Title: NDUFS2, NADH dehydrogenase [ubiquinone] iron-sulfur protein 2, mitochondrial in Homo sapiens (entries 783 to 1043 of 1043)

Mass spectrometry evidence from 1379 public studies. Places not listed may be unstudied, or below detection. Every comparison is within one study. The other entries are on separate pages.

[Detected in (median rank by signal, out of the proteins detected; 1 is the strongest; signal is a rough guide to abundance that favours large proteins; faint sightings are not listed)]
* 143B cells — #2600 of 4500 (1 study)
* MCF7 and T47D cells — #3400 of 7400 (1 study)
* SCC61 cells — #2300 of 3300 (1 study)
* SK-N-SH cells (Homo sapiens with Severe acute respiratory syndrome coronavirus 2) — #2700 of 4600 (1 study)
* endometrium — #2500 of 4000 (1 study)
* mature monocyte-derived dendritic cells (Homo sapiens with human herpesvirus 1) — #2500 of 3800 (1 study)
* AC16 cells (Homo sapiens with Severe acute respiratory syndrome coronavirus 2) — #2900 of 4400 (1 study)
* HaCaT cells (Homo sapiens with Human alphaherpesvirus 1) — #3500 of 5800 (1 study)
* VL-17A cells — #4100 of 6100 (1 study)
* LM2 cells — #5000 of 7400 (1 study)

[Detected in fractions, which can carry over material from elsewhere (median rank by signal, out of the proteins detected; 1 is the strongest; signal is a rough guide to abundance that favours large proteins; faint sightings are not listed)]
* K562 cells, mitochondria — #91 of 3100 (1 study)
* kidney tubulointerstitium, cellular fraction — #81 of 2000 (1 study)
* retina, RIPA buffer extract — #130 of 4600 (1 study)
* SH-SY5Y cells, mitochondria — #110 of 3000 (1 study)
* SK-N-AS cells, plasma membrane — #150 of 4400 (1 study)
* glomerulus, cellular fraction — #110 of 2300 (1 study)
* HEK293T cells, mitochondria — #140 of 2800 (3 studies, 120 to 200)
* retinal pigment epithelium, mitochondria-enriched fraction — #190 of 4100 (1 study)
* angular gyrus, sarkosyl-insoluble fraction — #250 of 7500 (1 study)
* angular gyrus, Sarkosyl-soluble fraction — #190 of 4000 (1 study)
* substantia nigra, synaptosomes — #98 of 1100 (1 study)
* skeletal muscle, mitochondria-enriched fraction — #100 of 1100 (1 study)
* U2OS cells, mitochondrial membranes — #200 of 3600 (1 study)
* SK-N-BE(2)-C cells, plasma membrane — #260 of 4900 (1 study)
* MOLM-13 cells, mitochondria — #170 of 2100 (1 study)
* brain white matter, myelin — #260 of 4600 (1 study)
* HEK293 cells, mitochondria — #220 of 3100 (6 studies, 55 to 300)
* NCI-H358 tumoroids, extracellular matrix extract — #200 of 2500 (1 study)
* HCT116 cells, mitochondria — #180 of 1900 (2 studies, 63 to 290)
* U2OS cells, mitochondria-enriched membranes — #260 of 3900 (1 study)
* cerebral cortex, synaptoneurosomes — #320 of 5400 (1 study)
* myeloma plasma cells, cell surface — #220 of 2000 (1 study)
* RPMI 8226 cells, cell surface — #270 of 2900 (2 studies, 260 to 290)
* HEK293 cells, polysome fractions 9-10 — #280 of 2900 (1 study)
* induced pluripotent stem cells, mitochondria-enriched membranes — #310 of 3300 (1 study)
* pancreatic cancer cell lines, nucleus — #290 of 2800 (1 study)
* U2OS cells, mitochondria — #250 of 2100 (1 study)
* SH-SY5Y cells, cell surface — #260 of 2300 (1 study)
* CD138+ myeloma plasma cells, cell surface — #140 of 510 (1 study)
* hippocampus, lysis buffer extract — #400 of 4300 (1 study)
* glioblastoma cells, mitochondria-associated membranes — #540 of 7500 (1 study)
* MCF7 cells, membrane and organelle fraction — #270 of 1800 (1 study)
* cerebral cortex, microvessels — #490 of 6100 (1 study)
* HAP1 cells, mitochondria — #340 of 2700 (1 study)
* dermal fibroblasts, extracellular matrix — #240 of 1400 (1 study)
* L363 cells, cell surface — #360 of 3000 (1 study)
* PC-3 cells, membranes — #470 of 4600 (1 study)
* brain, extracellular matrix — #250 of 1200 (1 study)
* kidney organoids, cellular fraction — #460 of 4100 (1 study)
* kidney tubulointerstitium, extracellular matrix-enriched fraction — #290 of 1500 (1 study)
* umbilical vein endothelial cells, mitochondria — #410 of 2900 (1 study)
* brain microvessels, microvessels — #310 of 1600 (1 study)
* hippocampus, RIPA buffer extract — #500 of 4200 (1 study)
* fetal cortex cerebroids, insoluble extracellular matrix fraction — #390 of 2500 (1 study)
* EBV B lymphoblastoid cells, cell surface — #410 of 2700 (1 study)
* MCF7 cells, nucleus — #250 of 980 (1 study)
* adipocytes, mitochondria — #360 of 2000 (1 study)
* neuroblastoma xenograft, plasma membrane — #530 of 4300 (1 study)
* iPSC-derived cortical neurons, insoluble fraction — #460 of 3200 (1 study)
* K562 cells, mitochondria insoluble fraction — #430 of 2700 (1 study)
* cerebral cortex, insoluble fraction — #290 of 1200 (1 study)
* kidney organoids, extracellular matrix — #500 of 3500 (1 study)
* IMR-5 cells, plasma membrane — #560 of 4500 (1 study)
* fibroblasts, mitochondria-enriched membranes — #470 of 3100 (1 study)
* HEK293 cells, soluble fraction — #560 of 4300 (1 study)
* substantia nigra pars compacta, neuromelanin granules — #310 of 1200 (1 study)
* IMR-90 cells, insoluble fraction — #770 of 7300 (1 study)
* NLF cells, plasma membrane — #600 of 4300 (1 study)
* BV-173 cells, cell surface — #460 of 2500 (1 study)
* gastric mucus, mucus — #280 of 970 (1 study)
* fibroblasts, mitochondria — #440 of 2300 (1 study)
* NCCIT cells, membranes — #540 of 3400 (1 study)
* HepG2 cells, mitochondria — #390 of 1700 (1 study)
* K562 cells, lysosomes — #580 of 3700 (1 study)
* SH-SY5Y cells, extracellular neuromelanin-like granules — #410 of 1900 (1 study)
* HEK293F cells, microsomes — #570 of 3500 (1 study)
* middle frontal gyrus, membranes — #400 of 1700 (1 study)
* RS4;11 cells, cell surface — #500 of 2600 (1 study)
* skin, amyloid fibril extract — #420 of 1900 (1 study)
* Kelly cells, plasma membrane — #580 of 3400 (1 study)
* SHEP21N cells, membranes — #590 of 3200 (1 study)
* spinal cord, synaptoneurosomes — #780 of 5500 (1 study)
* RPE1 cells, chromatin — #710 of 4600 (1 study)
* HL-60 cells, SMA-resistant membranes — #400 of 1400 (1 study)
* AMO-1 cells, cell surface — #600 of 3000 (2 studies, 330 to 870)
* HCT116 cells, nucleus — #670 of 3500 (3 studies, 400 to 730)
* iPSC-derived cardiac fibroblast matrix, decellularized extracellular matrix — #880 of 5700 (1 study)
* NCI-H358 cells in decellularized lung scaffold, extracellular matrix extract (Homo sapiens with Rattus norvegicus) — #630 of 3000 (1 study)
* liver, low-speed pellet — #700 of 3600 (1 study)
* retina, lysis buffer extract — #790 of 4400 (1 study)
* liver, microsomes — #730 of 3800 (1 study)
* Jurkat cells, nucleus — #520 of 1900 (1 study)
* P493-6 cells, membranes — #620 of 2700 (1 study)
* engineered vascular tissue, ECM-enriched extract (guanidine) — #1100 of 7800 (1 study)
* MIA PaCa-2 cells, membranes — #570 of 2300 (1 study)
* engineered vascular tissue, soluble extract — #1200 of 8100 (1 study)
* KG-1a cells, SMA-resistant membranes — #670 of 2700 (1 study)
* DOK cells, migrasomes — #620 of 2300 (1 study)
* fetal cortex cerebroids, soluble ECM fraction — #700 of 2800 (1 study)
* ARH-77 cells, cell surface — #660 of 2500 (1 study)
* U2OS cells, chromatin — #880 of 4400 (2 studies, 640 to 1100)
* HCT116 cells, membranes — #760 of 3100 (2 studies, 550 to 960)
* BEL-1 cells, cell surface — #670 of 2300 (1 study)
* HAP1 cells, nucleus — #700 of 2400 (1 study)
* HEK293T cells, FUS droplets — #700 of 2400 (1 study)
* metastatic melanoma tissue, extracellular vesicles — #1100 of 6000 (1 study)
* SK-BR-3 cells, membranes — #710 of 2500 (1 study)
* HEK293F cells, nucleus — #1000 of 5100 (1 study)
* IMR-90 cells, soluble fraction — #1200 of 7100 (1 study)
* 16HBE14o- cells, microvesicles — #930 of 3800 (1 study)
* T128 cells, cell surface — #800 of 2800 (1 study)
* fetal cortex cerebroids, cellular CHAPS-soluble fraction — #800 of 2700 (1 study)
* foreskin fibroblasts, cytoplasm — #1200 of 5900 (1 study)
* KBM-7 cells, chromatin — #890 of 3200 (1 study)
* fibroblasts, organelles — #1300 of 6700 (1 study)
* rhabdomyosarcoma cells, membranes — #1100 of 4500 (1 study)
* LAPC-4 cells, extracellular vesicles — #1300 of 5600 (1 study)
* BLaER1 cells, chromatin — #1200 of 4800 (1 study)
* LNCaP cells, extracellular vesicles — #1100 of 3800 (1 study)
* NB-EBC1 cells, plasma membrane — #1200 of 5000 (1 study)
* SH-SY5Y cells, plasma membrane — #1200 of 4600 (1 study)
* foreskin fibroblasts, nucleus — #1200 of 4500 (1 study)
* NBL-S cells, plasma membrane — #1300 of 4800 (1 study)
* HEK293 cells, chromatin — #1200 of 4500 (1 study)
* fibroblasts, organelles (Homo sapiens with Murine respirovirus) — #1500 of 6700 (1 study)
* Huh7 cells, cytoplasm — #1600 of 5700 (1 study)
* NGP cells, plasma membrane — #1600 of 5500 (1 study)
* fibroblasts, nucleus (Homo sapiens with Murine respirovirus) — #1800 of 6600 (1 study)
* fibroblasts, nucleus — #1800 of 6600 (1 study)

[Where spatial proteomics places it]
* mitochondrion — U2OS cells, NCI-H1568 cells, NCI-H1975 cells, NCI-H2009 cells, NCI-H727 cells, Flp-In 293 cells, MRC-5 cells, fibroblasts, HFFF2 cells, liver, HEK293 cells, SGBS adipocytes, THP-1 cells, iNeurons, iPSC-CMs, CFBE41o- cells, A549 cells

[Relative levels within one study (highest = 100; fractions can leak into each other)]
* SK-BR-3 cells 100, LCC2 cells 79, HCC1569 cells 68, BT-549 cells 66, down to HCC70 cells 56
* hepatocytes 100, Kupffer cells 55, hepatic stellate cells 22, liver sinusoidal endothelial cells 15
* RKO cells 100, induced pluripotent stem cells 78, HT-29 cells 53
* BV-173 cells cell surface 100, EBV B lymphoblastoid cells cell surface 95, RS4;11 cells cell surface 57, BEL-1 cells cell surface 40, down to KOPN-8 cells cell surface 10
* HL-60 cells 100, SIG-M5 cells 68, MOLM-13 cells 67, OCI-AML3 cells 59, down to SET-2 cells 29
* TT cells 100, KYSE-270 cells 73, SU.86.86 cells 63, COR-L24 cells 44
* NUGC cells 100, MKN cells 45
* fractions of trophectoderm stem cells: nanovesicles 100, whole 35
* SK-N-AS cells 100, HEK293T cells 86, CAL-33 cells 78, Jurkat cells 46
* HepG2 cells 100, HuH-1 cells 77, PLC/PRF/5 cells 72, Hep3B cells 49, down to PH5CH hepatocytes 26
* Panc 10.05 cells 100, AsPC-1 cells 82, HPAC cells 78, MIA PaCa-2 cells 60, down to SW1990 cells 44
* HepG2 cells 100, HuH-1 cells 77, PLC/PRF/5 cells 72, Hep3B cells 49, down to PH5CH-LTm cells 19
* MCF10A cells 100, BT-549 cells 48, MDA-MB-231 cells 22
* fractions of MDA-MB-231 cells: motile vesicles 100, blebbisomes 67, large extracellular vesicles 48, small extracellular vesicles 1

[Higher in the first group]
* 6 Gy irradiation (48 h) vs untreated, in PBRM1 knockout cells [human 1BR3-hTERT immortalized fibroblasts]: 1.3x (n=2)
* 22Rv1 prostate cancer cells vs benign RWPE-1 cells, both in MEM [human 22Rv1 prostate cancer cells vs human RWPE-1 benign prostate epithelial cells]: 1.6x (n=3)
* osteogenic induction for 14 days vs growth medium (day 0), mock control cells [human ASC/TERT1 adipose-derived mesenchymal stem cells carrying an empty vector]: 1.6x (n=3)
* osteogenic induction for 14 days vs growth medium (day 0), control shRNA cells [human ASC/TERT1 adipose-derived mesenchymal stem cells carrying a control shRNA vector]: 1.5x (n=3)
* ARDS vs healthy control [sorted CD14++CD16- classical blood monocytes of adults]: 1.9x (n=4)
* adipogenic differentiation (14 days) vs undifferentiated [human bone marrow-derived mesenchymal stromal cells expanded in culture]: 2.4x (n=5)
* cortical organoids (IDMA medium) vs undifferentiated iPSCs [10-week cortical organoids differentiated from human induced pluripotent stem cells vs human induced pluripotent stem cells (UCLiOO017-A-1 line)]: 1.7x (n=3)
* cortical organoids (BrainPhys medium) vs undifferentiated iPSCs [10-week cortical organoids differentiated from human induced pluripotent stem cells vs human induced pluripotent stem cells (UCLiOO017-A-1 line)]: 3x (n=3)
* 120 days of differentiation vs undifferentiated stem cells [human neocortex-derived neuroepithelial stem cell cultures]: 1.6x (n=2)
* rosiglitazone vs solvent control [adipocytes differentiated in culture from stromal vascular fraction cells of human subcutaneous adipose tissue]: 2.8x (n=7)
* AOX expression in COX6B1 knockout vs COX6B1 knockout [human HEK293 cells]: 1.6x (n=3)
* day 12 of HC3X differentiation vs day 0 undifferentiated [human induced pluripotent stem cells undergoing hepatogenic differentiation]: 1.5x (n=4)
* day 20 of HC3X differentiation vs day 0 undifferentiated [human induced pluripotent stem cells undergoing hepatogenic differentiation]: 1.8x (n=4)
* replicative senescent vs proliferative [NP-40-insoluble fraction of human IMR90 lung fibroblasts]: 1.5x (n=4)
* replicative senescent vs proliferative, both ATP-supplemented [NP-40-insoluble fraction of human IMR90 lung fibroblasts]: 1.5x (n=4)
* day 4 vs day 0 of neuronal differentiation [H9 human embryonic stem cells differentiating into induced neurons by NGN2 induction]: 1.4x (n=2)
* day 6 vs day 0 of neuronal differentiation [H9 human embryonic stem cells differentiating into induced neurons by NGN2 induction]: 1.5x (n=2)
* day 8 vs day 0 of neuronal differentiation [H9 human embryonic stem cells differentiating into induced neurons by NGN2 induction]: 1.9x (n=2)
* day 10 vs day 0 of neuronal differentiation [H9 human embryonic stem cells differentiating into induced neurons by NGN2 induction]: 2.3x (n=2); this study has 2 more such comparisons
* 9 days of differentiation vs undifferentiated iPSCs [human iPSC-derived NGN2-induced glial-free excitatory neurons (igNeurons) differentiated from iPSCs]: 2x (n=3)
* day 40 neurons vs undifferentiated iPSCs [human iPSC-derived NGN2-induced glial-free excitatory neurons (igNeurons) differentiated from iPSCs]: 3.9x (n=3)
* day 7 of neuronal induction vs undifferentiated iPSCs [human iPSC-derived cells carrying doxycycline-inducible NGN2, cultured feeder-free]: 1.9x (n=3)
* day 14 of neuronal induction vs undifferentiated iPSCs [human iPSC-derived cells carrying doxycycline-inducible NGN2, cultured feeder-free]: 2x (n=3)
* aneurysm tissue without thrombus vs control aorta [infrarenal abdominal aorta tissue from human adults]: 1.9x (n=5)
* day 60 vs day 5 of maturation, wild type [human iPSC-derived cardiomyocytes]: 4.2x (n=3)
* day 60 vs day 5 of maturation, cTnC D65A mutant [human iPSC-derived cardiomyocytes]: 2.6x (n=3)
* day 7 of neuronal differentiation vs undifferentiated iPSCs [human KOLF2.1J iPSCs differentiated into neurons in culture]: 2.8x (n=5)
* day 10 of neuronal differentiation vs undifferentiated iPSCs [human KOLF2.1J iPSCs differentiated into neurons in culture]: 2.2x (n=5)
* day 14 of neuronal differentiation vs undifferentiated iPSCs [human KOLF2.1J iPSCs differentiated into neurons in culture]: 2.2x (n=5)
* day 21 of neuronal differentiation vs undifferentiated iPSCs [human KOLF2.1J iPSCs differentiated into neurons in culture]: 2.2x (n=5)
* day 28 of neuronal differentiation vs undifferentiated iPSCs [human KOLF2.1J iPSCs differentiated into neurons in culture]: 2.2x (n=5)
* day 1 vs day 0 of doxycycline-induced NGN3 differentiation [human NGN3-inducible iPSC-derived neurons (NGN3m line) differentiated in culture]: 2.1x (n=3)
* day 5 vs day 0 of doxycycline-induced NGN3 differentiation [human NGN3-inducible iPSC-derived neurons (NGN3m line) differentiated in culture]: 3.6x (n=3)
* day 5 vs day 3 of doxycycline-induced NGN3 differentiation [human NGN3-inducible iPSC-derived neurons (NGN3m line) differentiated in culture]: 1.9x (n=3)
* day 17 of differentiation vs day 0 iPSCs [human Ff-I01 iPSCs differentiated into hepatocyte-like cells in 2D culture]: 2.6x (n=2)
* day 21 of differentiation vs day 0 iPSCs [human Ff-I01 iPSCs differentiated into hepatocyte-like cells in 2D culture]: 1.5x (n=3)
* PMA vs untreated, in SNORD127-inactivated cells [human K562 cells with SNORD127 gene inactivated]: 1.8x (n=3)
* hypoxia (1% O2, 48 h) vs normoxia at day 20 [iPSC-derived kidney organoids at day 20 of differentiation]: 2x (n=4)
* differentiation day 2 (48 h) vs proliferating myoblasts (day -1) [immortalized human KM155C25 skeletal muscle satellite cells]: 1.3x (n=3)
* differentiation day 3 (72 h) vs proliferating myoblasts (day -1) [immortalized human KM155C25 skeletal muscle satellite cells]: 1.4x (n=3)
* differentiation day 4 (96 h) vs proliferating myoblasts (day -1) [immortalized human KM155C25 skeletal muscle satellite cells]: 1.5x (n=3)
* palbociclib (7 days) vs DMSO, in serum-containing medium [human MDA-MB-231 breast cancer cells]: 1.5x (n=2)
* palbociclib (7 days) vs DMSO, serum-free medium for the last 24 h [human MDA-MB-231 breast cancer cells]: 1.4x (n=3)
* radioresistant vs parental (radiosensitive) [human MDA-MB-231 triple-negative breast cancer cells]: 1.7x (n=3)
* E14 (1 µM, 18 h) vs DMSO [human MM.1S multiple myeloma cells]: 2x (n=4)
* day 59 duct-like organoids vs day 13 pancreatic progenitors [pancreatic cells differentiated in vitro from human embryonic stem cell line HUES8]: 1.9x (n=3)
* differentiation for 10 days vs undifferentiated, wild type [human SH-SY5Y neuroblastoma cells]: 1.6x (n=3)
* long-term endurance training vs untrained, in women [vastus lateralis skeletal muscle of adult women]: 1.3x (n=8)
* 2 days after wounding vs 1 day after wounding [full-thickness skin biopsies from leg wounds of healthy older adults]: 1.4x (n=14)
* oxaliplatin vs untreated, both with OGT knockdown [human SW620 colorectal cancer cells]: 3.3x (n=3)
* SW620 vs SW480 cells [human SW620 colorectal adenocarcinoma cells vs human SW480 colorectal adenocarcinoma cells]: 1.5x (n=3)

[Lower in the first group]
* 3D culture vs 2D adherent culture, control shGFP cells [human A673 Ewing sarcoma cells]: 1.3x (n=3)
* Crohn's disease affected area vs control [ascending colon biopsies from pediatric patients]: 2.6x (n=32)
* EBV infection (2 days) vs uninfected [primary B cells isolated from human peripheral blood and cultured]: 1.4x (n=3)
* EBV infection (4 days) vs uninfected [primary B cells isolated from human peripheral blood and cultured]: 1.3x (n=3)
* paraquat (100 µM, 24 h) vs untreated [primary human brain microvascular endothelial cells]: 3.2x (n=3)
* BT-549 triple-negative breast cancer cells vs non-tumorigenic MCF-10A cells [human BT-549 breast cancer cells vs human MCF-10A breast epithelial cells]: 2x (n=9)
* RS-35d (20 µM, 24 h) vs DMSO vehicle [human BxPC-3 pancreatic ductal adenocarcinoma cells]: 13x (n=3)
* IMT1 (96 h) vs untreated [cultured human cancer cells]: 1.6x (n=5)
* primary colorectal cancer tumour vs normal colon tissue [formalin-fixed paraffin-embedded tissue from colorectal cancer patients]: 1.7x (n=16)
* colorectal cancer tumor vs adjacent normal tissue [colon tissue from colorectal cancer patients]: 1.7x (n=45)
* GC7 vs untreated [human DU145 prostate cancer cells]: 2.1x (n=3)
* Barth syndrome vs non-failing donors [left ventricular heart tissue of humans]: 2.1x (n=13)
* MRPS27 knockout vs wild type [human HEK293 cells]: 3.2x (n=4)
* MRPS31 knockout vs wild type [human HEK293 cells]: 2.7x (n=4)
* GTPBP8 knockout vs wild type [mitochondria isolated from human HEK293 cells]: 4.2x (n=3)
* COX6B1 knockout vs wild type [human HEK293 cells]: 2.8x (n=3)
* ATP5F1B knockout vs wild type [human HEK293 cells]: 2x (n=3)
* SDHA knockout vs control [human HEK293 cells]: 1.6x (n=3)
* DMAC1 knockout vs wild type [human HEK293T cells]: 1.5x (n=3)
* NDUFA8 knockout vs wild type [human HEK293T cells]: 1.7x (n=3)
* NDUFAF4 knockout vs wild type [human HEK293T cells]: 3.9x (n=3)
* NDUFB10 knockout vs wild type [human HEK293T cells]: 1.5x (n=3)
* NDUFS2 knockout vs wild type [human HEK293T cells]: quantified only in wild type (n=3)
* HNF4A DNA-binding domain deletion vs wild type, at day 9 [hepatic progenitor cells (day 9 of differentiation) derived from human embryonic stem cells]: 1.9x (n=4)
* HNF4A SUMO consensus motif mutant (K365R, D367A) vs wild type, at day 9 [hepatic progenitor cells (day 9 of differentiation) derived from human embryonic stem cells]: 1.6x (n=4)
* HNF4A DNA-binding domain deletion vs wild type, at day 16 [immature hepatocytes (day 16 of differentiation) derived from human embryonic stem cells]: 2.1x (n=4)
* elesclomol with CuCl2 vs vehicle (DMSO) [human HT-1080 fibrosarcoma cells]: 1.5x (n=3)
* 25 µM mitragynine (24 h) vs DMSO vehicle [human HT-29 colorectal adenocarcinoma cells]: 1.8x (n=5)
* 50 µM mitragynine (24 h) vs DMSO vehicle [human HT-29 colorectal adenocarcinoma cells]: 1.7x (n=5)
* day 7 vs day 0 of differentiation [human imBMEP-A immortalized bone marrow erythroid progenitor cells]: 1.5x (n=8)
* Crohn's disease vs healthy control [intestinal biopsies (ileum or colon) from newly diagnosed, treatment-naive patients and healthy controls]: 1.7x (n=67)
* MYLIP knockdown vs non-targeting control [lysosomes isolated by Lyso-IP from human K562 CRISPRi cells (total lysosomal extract)]: 1.4x (n=3)
* ATP6V1E1 knockdown vs non-targeting control [lysosomes isolated by Lyso-IP from human K562 CRISPRi cells (total lysosomal extract)]: 1.4x (n=3)
* chromophobe renal cell carcinoma tumour vs adjacent healthy kidney tissue [adjacent non-tumour kidney tissue from patients with chromophobe renal cell carcinoma]: 1.6x (n=10)
* CL1-5 cell line vs CL1-0 cell line [membrane proteins from human lung adenocarcinoma cell lines]: 2.1x (n=3)
* Melbourne Medium vs conventional DMEM, both in 2D culture [human MDA-MB-231 breast cancer cells]: 2.2x (n=4)
* TR-57 (150 nM, 48 h) vs DMSO vehicle [human MDA-MB-231 triple-negative breast cancer cells]: 5.5x (n=11)
* MDA-MB-231 triple-negative breast cancer cells vs non-tumorigenic MCF-10A cells [human MDA-MB-231 breast cancer cells vs human MCF-10A breast epithelial cells]: 4.6x (n=9)
* CREB knockdown vs control [human neuroblastoma cells]: 3.1x (n=3)
* pancreatic ductal adenocarcinoma vs normal [formalin-fixed paraffin-embedded pancreas tissue from people]: 1.9x (n=9)
* 48 h after enzymatic dissociation vs undissociated monolayer [human induced pluripotent stem cell-derived retinal pigment epithelium monolayers]: 1.4x (n=3)
* periprosthetic joint infection vs non-infectious arthroplasty failure [sonicate fluid from arthroplasty components removed at revision surgery from people]: 3.5x (n=24)

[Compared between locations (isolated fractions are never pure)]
* embryonal carcinoma cells vs foreskin fibroblasts [Homo sapiens]: 1.7x lower (n=3)
* density fraction 4 (endo-lysosomal-enriched EVs) vs fraction 1 (plasma membrane-enriched EVs) [extracellular vesicles isolated by density gradient from postmortem brain tissue of individuals with Alzheimer's disease]: 1.9x higher (n=8)
* density fraction 7 (mitochondria-enriched EVs) vs fraction 4 (endo-lysosomal-enriched EVs) [extracellular vesicles isolated by density gradient from postmortem brain tissue of individuals with Alzheimer's disease]: 7.7x higher (n=8)
* density fraction 8 vs fraction 1 [extracellular vesicles isolated by density gradient from postmortem brain tissue of individuals with Alzheimer's disease]: 37x higher (n=5)
* membrane/organelle fraction vs cytosol, resting cells [Homo sapiens CD4+ T cells]: 3.2x higher (n=3)
* embryonic stem cells vs foreskin fibroblasts [Homo sapiens]: 1.6x lower (n=3)
* foreskin fibroblasts vs HS980 embryonic stem cells [Homo sapiens]: 1.5x higher (n=3)
* nuclear fraction vs cytoplasmic fraction [Homo sapiens HEK293F cells]: 4.2x higher (n=4)
* microsomes vs cell lysate [human HEK293T cells expressing cleavable epitope-tagged REEP5]: 1.9x lower (n=3)
* hepatic stellate cells vs hepatocytes [Homo sapiens]: 4.3x lower (n=3)
* HepG2 cells vs PH5CH hepatocytes [Homo sapiens]: 3.8x higher (n=3)
* HLE cells vs PH5CH hepatocytes [Homo sapiens]: 1.5x higher (n=3)
* HT-29 cells vs iPSCs [Homo sapiens]: 1.4x lower (n=3)
* hiPS cells vs HEK293 cells, both carrying inducible KRAB-dCas9 [Homo sapiens]: 3.2x lower (n=3)
* KURAMOCHI vs OVSAHO cells [Homo sapiens]: 1.7x lower (n=6)
* liver sinusoidal endothelial cells vs hepatocytes [Homo sapiens]: 6.4x lower (n=3)
* low-density vs normal-density neutrophils, both from G-CSF-treated donors [Homo sapiens]: 2.6x higher (n=6)
* MoVes vs small EVs [extracellular vesicles from human MDA-MB-231 breast cancer cells]: 99x higher (n=3)
* hSYN1::dTomato+ neurons vs SOX2::EGFP+ progenitors at day 60 [Homo sapiens]: 1.4x higher (n=3)
* hSYN1::dTomato+ neurons vs SOX2::EGFP+ progenitors at day 90 [Homo sapiens]: 1.4x higher (n=3)
* stroma vs tumor epithelium [Homo sapiens]: 1.8x lower (n=15)
* subacromial bursa vs supraspinatus tendon [Homo sapiens]: 2.4x higher (n=7)
* extracellular vesicles vs whole cell lysate [Homo sapiens trophectoderm stem cells]: 4.6x lower (n=6)
* white matter vs cortex in control brain [laser-microdissected formalin-fixed post-mortem human brain tissue]: 3x lower (n=3)